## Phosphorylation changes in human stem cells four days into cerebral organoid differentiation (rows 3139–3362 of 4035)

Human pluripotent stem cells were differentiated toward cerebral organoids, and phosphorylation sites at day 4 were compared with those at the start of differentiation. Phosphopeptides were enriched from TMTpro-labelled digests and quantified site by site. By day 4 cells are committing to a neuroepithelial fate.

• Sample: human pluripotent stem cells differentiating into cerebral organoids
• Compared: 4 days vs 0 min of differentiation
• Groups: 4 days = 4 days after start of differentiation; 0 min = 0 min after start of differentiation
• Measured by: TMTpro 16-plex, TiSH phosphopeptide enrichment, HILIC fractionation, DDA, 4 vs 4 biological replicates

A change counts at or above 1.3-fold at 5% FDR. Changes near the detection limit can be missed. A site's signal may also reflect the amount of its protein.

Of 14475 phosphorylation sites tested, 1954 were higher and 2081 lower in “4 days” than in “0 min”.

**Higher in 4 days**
Gene	Residue	Protein id	Protein name	Fold	Consistent replicates
PHF10	S50	Q8WUB8	PHD finger protein 10	1.4x	4/4
CHD4	T529	Q14839	Chromodomain-helicase-DNA-binding protein 4	1.4x	4/4
SMARCA1	S116	P28370	Probable global transcription activator SNF2L1	1.4x	4/4
KDM1B	S17	Q8NB78	Lysine-specific histone demethylase 1B	1.4x	3/3
ZNF608	S493	Q9ULD9	Zinc finger protein 608	1.4x	4/4
TTC7A	T653	Q9ULT0	Tetratricopeptide repeat protein 7A	1.4x	3/3
MAP7D1	T118	Q3KQU3	MAP7 domain-containing protein 1	1.4x	4/4
MPDZ	S354	O75970	Multiple PDZ domain protein	1.4x	3/3
MPDZ	S353	O75970	Multiple PDZ domain protein	1.4x	3/3
C1orf198	S175	Q9H425	Uncharacterized protein C1orf198	1.4x	4/4
MAP1B	S2271	P46821	Microtubule-associated protein 1B	1.4x	4/4
CHAMP1	S275	Q96JM3	Chromosome alignment-maintaining phosphoprotein 1	1.4x	4/4
SSH1	S978	Q8WYL5	Protein phosphatase Slingshot homolog 1	1.4x	4/4
BCAR3	S375	O75815	Breast cancer anti-estrogen resistance protein 3	1.4x	3/3
CLASP1	S594	Q7Z460	CLIP-associating protein 1	1.4x	4/4
TLE1	T312	Q04724	Transducin-like enhancer protein 1	1.4x	4/4
SRCIN1	S1003	Q9C0H9	SRC kinase signaling inhibitor 1	1.4x	4/4
NAB2	S171	Q15742	NGFI-A-binding protein 2	1.4x	4/4
SPEN	S1006	Q96T58	Msx2-interacting protein	1.4x	4/4
ZBTB6	S202	Q15916	Zinc finger and BTB domain-containing protein 6	1.4x	4/4
SIK2	S587	Q9H0K1	Serine/threonine-protein kinase SIK2	1.4x	3/3
GTF3C4	S611	Q9UKN8	General transcription factor 3C polypeptide 4	1.4x	4/4
CAMSAP2	S1148	Q08AD1	Calmodulin-regulated spectrin-associated protein 2	1.4x	3/3
AFF4	S549	Q9UHB7	AF4/FMR2 family member 4	1.4x	4/4
SNTB2	S95	Q13425	Beta-2-syntrophin	1.4x	4/4
AFF4	S619	Q9UHB7	AF4/FMR2 family member 4	1.4x	4/4
HTATSF1	S445	O43719	17S U2 SnRNP complex component HTATSF1	1.4x	4/4
RGS12	S850	O14924	Regulator of G-protein signaling 12	1.4x	3/3
BORCS6	T196	Q96GS4	BLOC-1-related complex subunit 6	1.4x	4/4
NEK9	S331	Q8TD19	Serine/threonine-protein kinase Nek9	1.4x	4/4
ARID3A	S119	Q99856	AT-rich interactive domain-containing protein 3A	1.4x	4/4
STK10	S454	O94804	Serine/threonine-protein kinase 10	1.4x	3/3
MTA2	S587	O94776	Metastasis-associated protein MTA2	1.4x	3/3
DCP1A	T401	Q9NPI6	mRNA-decapping enzyme 1A	1.4x	4/4
WAPL	S221	Q7Z5K2	Wings apart-like protein homolog	1.4x	4/4
PLCG1	S1263	P19174	1-phosphatidylinositol 4,5-bisphosphate phosphodiesterase gamma-1	1.4x	4/4
CLASP2	S430	O75122	CLIP-associating protein 2	1.4x	4/4
POU2F1	T276	P14859	POU domain, class 2, transcription factor 1	1.4x	4/4
EP400	S721	Q96L91	E1A-binding protein p400	1.4x	4/4
INTS1	S307	Q8N201	Integrator complex subunit 1	1.4x	3/3
AAMDC	S46	Q9H7C9	Mth938 domain-containing protein	1.4x	4/4
TP53BP1	T1056	Q12888	TP53-binding protein 1	1.4x	4/4
CASP3	S7	P42574	Caspase-3	1.4x	3/3
SCRIB	S1561	A0A0G2JNZ2	Protein scribble homolog	1.4x	4/4
CXXC1	S99	Q9P0U4	CXXC-type zinc finger protein 1	1.4x	4/4
CAP2	S256	P40123	Adenylyl cyclase-associated protein 2	1.4x	4/4
TSC2	S1364	P49815	Tuberin	1.4x	4/4
MAP3K7	S439	O43318	Mitogen-activated protein kinase kinase kinase 7	1.4x	4/4
USP6NL	S716	Q92738	USP6 N-terminal-like protein	1.4x	4/4
MSANTD2	S48	Q6P1R3	Myb/SANT-like DNA-binding domain-containing protein 2	1.4x	4/4
RAD54L2	S1154	Q9Y4B4	Helicase ARIP4	1.4x	4/4
MECP2	S78	P51608	Methyl-CpG-binding protein 2	1.4x	4/4
PRP4K	S87	Q13523	Serine/threonine-protein kinase PRP4 homolog	1.4x	4/4
IQSEC1	S925	Q6DN90	IQ motif and SEC7 domain-containing protein 1	1.4x	4/4
GLTSCR1	S1361	A0A087WWH3	Glioma tumor suppressor candidate region gene 1 protein	1.4x	4/4
CENPC	S225	Q03188	Centromere protein C	1.4x	4/4
SPIN1	S199	Q9Y657	Spindlin-1	1.4x	4/4
ADGRL2	S1430	O95490	Adhesion G protein-coupled receptor L2	1.4x	4/4
ZNF660	S23	Q6AZW8	Zinc finger protein 660	1.4x	4/4
RBMX	S261	P38159	RNA-binding motif protein, X chromosome	1.4x	4/4
SETD2	S744	Q9BYW2	Histone-lysine N-methyltransferase SETD2	1.4x	4/4
RBM15	S622	Q96T37	Putative RNA-binding protein 15	1.4x	4/4
CWC22	S61	Q9HCG8	Pre-mRNA-splicing factor CWC22 homolog	1.4x	4/4
FNBP4	S508	Q8N3X1	Formin-binding protein 4	1.4x	4/4
SMARCC2	S306	Q8TAQ2	SWI/SNF complex subunit SMARCC2	1.4x	4/4
CCNY	S83	Q8ND76	Cyclin-Y	1.4x	4/4
CAPZA1	T63	P52907	F-actin-capping protein subunit alpha-1	1.4x	3/3
PTPN13	S240	Q12923	Tyrosine-protein phosphatase non-receptor type 13	1.4x	4/4
MICALL2	S712	Q8IY33	MICAL-like protein 2	1.4x	4/4
BOD1L1	S2973	Q8NFC6	Biorientation of chromosomes in cell division protein 1-like 1	1.4x	4/4
UBXN7	S285	O94888	UBX domain-containing protein 7	1.4x	2/2
CBX4	S291	O00257	E3 SUMO-protein ligase CBX4	1.4x	4/4
DOCK7	S900	Q96N67	Dedicator of cytokinesis protein 7	1.4x	4/4
BCR	Y177	P11274	Breakpoint cluster region protein	1.4x	4/4
ARHGEF10	S509	O15013	Rho guanine nucleotide exchange factor 10	1.4x	3/3
RBBP6	S960	Q7Z6E9	E3 ubiquitin-protein ligase RBBP6	1.4x	4/4
ZNF462	T2183	Q96JM2	Zinc finger protein 462	1.4x	3/3
NSD3	S585	Q9BZ95	Histone-lysine N-methyltransferase NSD3	1.4x	4/4
RAVER1	S6	Q8IY67	Ribonucleoprotein PTB-binding 1	1.4x	4/4
BUD13	S28	Q9BRD0	BUD13 homolog	1.4x	3/3
PPP1R18	S195	Q6NYC8	Phostensin	1.4x	3/3
INPP5E	S99	Q9NRR6	Phosphatidylinositol polyphosphate 5-phosphatase type IV	1.4x	4/4
RSRC2	S104	Q7L4I2	Arginine/serine-rich coiled-coil protein 2	1.4x	4/4
ZMYM4	S1071	Q5VZL5	Zinc finger MYM-type protein 4	1.4x	4/4
PLEKHG3	S643	A1L390	Pleckstrin homology domain-containing family G member 3	1.4x	4/4
ARHGEF7	S518	Q14155	Rho guanine nucleotide exchange factor 7	1.4x	4/4
ABLIM1	S210	J3QSX6	Actin-binding LIM protein 1	1.4x	4/4
CNP	S170	P09543	2',3'-cyclic-nucleotide 3'-phosphodiesterase	1.4x	3/3
LATS1	S613	O95835	Serine/threonine-protein kinase LATS1	1.4x	4/4
BRAF	S429	P15056	Serine/threonine-protein kinase B-raf	1.4x	4/4
CHD1	S1699	O14646	Chromodomain-helicase-DNA-binding protein 1	1.4x	3/3
TP53BP1	S975	Q12888	TP53-binding protein 1	1.4x	3/3
XRCC1	S446	P18887	DNA repair protein XRCC1	1.4x	3/3
FBXL19	S408	Q6PCT2	F-box/LRR-repeat protein 19	1.4x	4/4
SLC20A2	S422	Q08357	Sodium-dependent phosphate transporter 2	1.4x	3/3
UBN2	T575	Q6ZU65	Ubinuclein-2	1.4x	3/3
LSM11	S21	P83369	U7 snRNA-associated Sm-like protein LSm11	1.4x	4/4
THRAP3	S928	Q9Y2W1	Thyroid hormone receptor-associated protein 3	1.4x	4/4
ASMTL	S255	O95671	Probable bifunctional dTTP/UTP pyrophosphatase/methyltransferase protein	1.4x	4/4
PPIP5K2	S38	O43314	Inositol hexakisphosphate and diphosphoinositol-pentakisphosphate kinase 2	1.4x	4/4
ZEB2	S360	O60315	Zinc finger E-box-binding homeobox 2	1.4x	3/3
DDX17	S599	Q92841	Probable ATP-dependent RNA helicase DDX17	1.4x	4/4
SSBP3	S347	Q9BWW4	Single-stranded DNA-binding protein 3	1.4x	4/4
MATR3	S164	P43243	Matrin-3	1.4x	4/4
PHIP	S1783	Q8WWQ0	PH-interacting protein	1.4x	4/4
TACC2	S2072	O95359	Transforming acidic coiled-coil-containing protein 2	1.4x	4/4
BAZ1A	S1413	Q9NRL2	Bromodomain adjacent to zinc finger domain protein 1A	1.4x	4/4
VPS4B	S93	O75351	Vacuolar protein sorting-associated protein 4B	1.4x	4/4
HNRNPD	S83	Q14103	Heterogeneous nuclear ribonucleoprotein D0	1.4x	4/4
USP47	T932	Q96K76	Ubiquitin carboxyl-terminal hydrolase 47	1.4x	3/3
CHAMP1	S476	Q96JM3	Chromosome alignment-maintaining phosphoprotein 1	1.4x	4/4
NFYA	S326	P23511	Nuclear transcription factor Y subunit alpha	1.4x	4/4

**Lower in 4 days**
Gene	Site	Accession	Protein	Fold	Consistent replicates
CCDC86	S58	Q9H6F5	Coiled-coil domain-containing protein 86	1.5x	4/4
MARVELD2	S161	Q8N4S9	MARVEL domain-containing protein 2	1.5x	4/4
DYNC1LI1	S421	Q9Y6G9	Cytoplasmic dynein 1 light intermediate chain 1	1.5x	4/4
DCP1B	T392	Q8IZD4	mRNA-decapping enzyme 1B	1.5x	4/4
WNK2	S560	F8W9F9	Serine/threonine-protein kinase WNK2	1.5x	4/4
PHLDB1	S971	Q86UU1	Pleckstrin homology-like domain family B member 1	1.5x	4/4
STXBP4	S10	Q6ZWJ1	Syntaxin-binding protein 4	1.5x	3/3
KIF11	T926	P52732	Kinesin-like protein KIF11	1.5x	4/4
ADAR	S825	P55265	Double-stranded RNA-specific adenosine deaminase	1.5x	4/4
JMJD1C	S470	A0A1W2PNZ9	Probable JmjC domain-containing histone demethylation protein 2C	1.5x	4/4
TRIM2	S440	Q9C040	Tripartite motif-containing protein 2	1.5x	4/4
NAP1L4	S5	Q99733	Nucleosome assembly protein 1-like 4	1.5x	3/3
REXO4	S15	Q9GZR2	RNA exonuclease 4	1.5x	4/4
FNBP1L	S295	Q5T0N5	Formin-binding protein 1-like	1.5x	4/4
CEP43	T170	O95684	Centrosomal protein 43	1.5x	4/4
ZMYND8	S547	Q9ULU4	MYND-type zinc finger-containing chromatin reader ZMYND8	1.5x	4/4
ZMYND8	S12	Q9ULU4	MYND-type zinc finger-containing chromatin reader ZMYND8	1.5x	4/4
EIF4A3	S12	P38919	Eukaryotic initiation factor 4A-III	1.5x	4/4
C2CD4C	S273	Q8TF44	C2 calcium-dependent domain-containing protein 4C	1.5x	4/4
RIMS2	S366	Q9UQ26	Regulating synaptic membrane exocytosis protein 2	1.5x	4/4
MINK1	S733	Q8N4C8	Misshapen-like kinase 1	1.5x	4/4
SATB1	S38	Q01826	DNA-binding protein SATB1	1.5x	3/3
MAPRE2	S223	Q15555	Microtubule-associated protein RP/EB family member 2	1.5x	4/4
PARD3	S201	Q8TEW0	Partitioning defective 3 homolog	1.4x	4/4
MIS18BP1	S299	Q6P0N0	Mis18-binding protein 1	1.4x	3/3
PALB2	S190	Q86YC2	Partner and localizer of BRCA2	1.4x	4/4
MED1	T1440	Q15648	Mediator of RNA polymerase II transcription subunit 1	1.4x	3/3
BPTF	T2684	Q12830	Nucleosome-remodeling factor subunit BPTF	1.4x	3/3
ANLN	S54	Q9NQW6	Anillin	1.4x	4/4
NSD1	S2369	Q96L73	Histone-lysine N-methyltransferase, H3 lysine-36 specific	1.4x	4/4
HNRNPR	S252	O43390	Heterogeneous nuclear ribonucleoprotein R	1.4x	4/4
TUT1	S133	Q9H6E5	Speckle targeted PIP5K1A-regulated poly(A) polymerase	1.4x	4/4
NEURL4	S502	Q96JN8	Neuralized-like protein 4	1.4x	3/3
USP36	S546	Q9P275	Ubiquitin carboxyl-terminal hydrolase 36	1.4x	4/4
SALL1	S1096	Q9NSC2	Sal-like protein 1	1.4x	4/4
KNOP1	S387	Q1ED39	Lysine-rich nucleolar protein 1	1.4x	4/4
L1TD1	S2	Q5T7N2	LINE-1 type transposase domain-containing protein 1	1.4x	4/4
CDK1	T14	P06493	Cyclin-dependent kinase 1	1.4x	4/4
INO80D	S359	Q53TQ3	INO80 complex subunit D	1.4x	4/4
RAB11FIP5	S538	Q9BXF6	Rab11 family-interacting protein 5	1.4x	4/4
LARP1	T376	Q6PKG0	La-related protein 1	1.4x	3/3
TBL2	S420	Q9Y4P3	Transducin beta-like protein 2	1.4x	3/3
NIBAN2	S696	Q96TA1	Protein Niban 2	1.4x	3/3
OPLAH	T151	O14841	5-oxoprolinase	1.4x	4/4
DUT	S99	P33316	Deoxyuridine 5'-triphosphate nucleotidohydrolase, mitochondrial	1.4x	4/4
KIF1C	S494	O43896	Kinesin-like protein KIF1C	1.4x	3/3
ZMYND8	S682	Q9ULU4	MYND-type zinc finger-containing chromatin reader ZMYND8	1.4x	3/3
MKI67	S1131	P46013	Proliferation marker protein Ki-67	1.4x	4/4
SPAST	S268	Q9UBP0	Spastin	1.4x	4/4
ZMYND8	S406	Q9ULU4	MYND-type zinc finger-containing chromatin reader ZMYND8	1.4x	4/4
CLINT1	T308	Q14677	Clathrin interactor 1	1.4x	4/4
RAD18	S103	Q9NS91	E3 ubiquitin-protein ligase RAD18	1.4x	4/4
RIF1	S1810	Q5UIP0	Telomere-associated protein RIF1	1.4x	4/4
EPB41L3	S460	Q9Y2J2	Band 4.1-like protein 3	1.4x	3/3
PTPN2	S304	P17706	Tyrosine-protein phosphatase non-receptor type 2	1.4x	4/4
PAAT	S436	Q9H8K7	ATPase PAAT	1.4x	4/4
DYNC1LI2	S391	O43237	Cytoplasmic dynein 1 light intermediate chain 2	1.4x	4/4
SCAMP3	S76	O14828	Secretory carrier-associated membrane protein 3	1.4x	4/4
LYAR	S276	Q9NX58	Cell growth-regulating nucleolar protein	1.4x	4/4
HNRNPF	S187	P52597	Heterogeneous nuclear ribonucleoprotein F	1.4x	4/4
ATAD5	S86	Q96QE3	ATPase family AAA domain-containing protein 5	1.4x	4/4
KCTD3	S711	Q9Y597	BTB/POZ domain-containing protein KCTD3	1.4x	3/3
JMJD1C	S875	A0A1W2PNZ9	Probable JmjC domain-containing histone demethylation protein 2C	1.4x	3/3
TICRR	T1633	Q7Z2Z1	Treslin	1.4x	4/4
SRRM2	S486	Q9UQ35	Serine/arginine repetitive matrix protein 2	1.4x	4/4
UBAP2L	S439	Q14157	Ubiquitin-associated protein 2-like	1.4x	4/4
STAU2	S440	Q9NUL3	Double-stranded RNA-binding protein Staufen homolog 2	1.4x	4/4
ZMAT4	S121	Q9H898	Zinc finger matrin-type protein 4	1.4x	3/3
EP300	S12	Q09472	Histone acetyltransferase p300	1.4x	3/3
MORC2	S696	Q9Y6X9	ATPase MORC2	1.4x	3/3
CC2D1A	T460	Q6P1N0	Coiled-coil and C2 domain-containing protein 1A	1.4x	3/3
TLN2	S428	Q9Y4G6	Talin-2	1.4x	4/4
SH3PXD2A	S474	H0Y507	SH3 and PX domain-containing protein 2A	1.4x	4/4
MKI67	S2828	P46013	Proliferation marker protein Ki-67	1.4x	4/4
DNAJA1	S335	P31689	DnaJ homolog subfamily A member 1	1.4x	4/4
NUMA1	S1834	Q14980	Nuclear mitotic apparatus protein 1	1.4x	3/3
FAM11A	S155	B3KY49	Transmembrane protein 185B	1.4x	4/4
WEE1	T190	P30291	Wee1-like protein kinase	1.4x	4/4
EIF4G1	T205	Q04637	Eukaryotic translation initiation factor 4 gamma 1	1.4x	4/4
DOCK2	S1685	Q92608	Dedicator of cytokinesis protein 2	1.4x	3/3
SMTN	S277	P53814	Smoothelin	1.4x	3/3
RHPN2	T606	Q8IUC4	Rhophilin-2	1.4x	4/4
LIG1	S199	P18858	DNA ligase 1	1.4x	4/4
IBTK	S1045	Q9P2D0	Inhibitor of Bruton tyrosine kinase	1.4x	4/4
TROAP	S16	Q12815	Tastin	1.4x	3/3
DPYSL3	T514	Q14195	Dihydropyrimidinase-related protein 3	1.4x	4/4
PRRC2A	S2	P48634	Protein PRRC2A	1.4x	3/3
ZNF106	S661	Q9H2Y7	Zinc finger protein 106	1.4x	4/4
DTL	S655	Q9NZJ0	Denticleless protein homolog	1.4x	4/4
SRRM2	S783	Q9UQ35	Serine/arginine repetitive matrix protein 2	1.4x	3/3
PRRT3	S815	Q5FWE3	Proline-rich transmembrane protein 3	1.4x	4/4
SLC4A2	S173	P04920	Anion exchange protein 2	1.4x	4/4
GGT7	S83	Q9UJ14	Glutathione hydrolase 7	1.4x	3/3
FNBP1L	T298	Q5T0N5	Formin-binding protein 1-like	1.4x	4/4
TNKS1BP1	S1138	Q9C0C2	182 kDa tankyrase-1-binding protein	1.4x	4/4
SGO1	S256	Q5FBB7	Shugoshin 1	1.4x	4/4
EPB41L2	S598	O43491	Band 4.1-like protein 2	1.4x	4/4
WNK3	S49	A0A087WYK2	Serine/threonine-protein kinase WNK3	1.4x	4/4
TRIM71	S187	Q2Q1W2	E3 ubiquitin-protein ligase TRIM71	1.4x	4/4
TBC1D13	S184	Q9NVG8	TBC1 domain family member 13	1.4x	4/4
NCL	S67	P19338	Nucleolin	1.4x	4/4
RPS6	S236	P62753	Small ribosomal subunit protein eS6	1.4x	4/4
USP36	S464	Q9P275	Ubiquitin carboxyl-terminal hydrolase 36	1.4x	3/3
FTSJ3	S688	Q8IY81	pre-rRNA 2'-O-ribose RNA methyltransferase FTSJ3	1.4x	4/4
APIP	S87	Q96GX9	Methylthioribulose-1-phosphate dehydratase	1.4x	4/4
FAM83F	S61	Q8NEG4	Protein FAM83F	1.4x	3/3
MKI67	T1923	P46013	Proliferation marker protein Ki-67	1.4x	4/4
BCL6	S404	P41182	B-cell lymphoma 6 protein	1.4x	4/4
LMO7	S704	Q8WWI1	LIM domain only protein 7	1.4x	3/3
ERBB2	S1107	P04626	Receptor tyrosine-protein kinase erbB-2	1.4x	4/4
GYG2	S397	A0A1W2PQ75	Glycogenin-2	1.4x	4/4
CAMSAP1	S217	Q5T5Y3	Calmodulin-regulated spectrin-associated protein 1	1.4x	3/3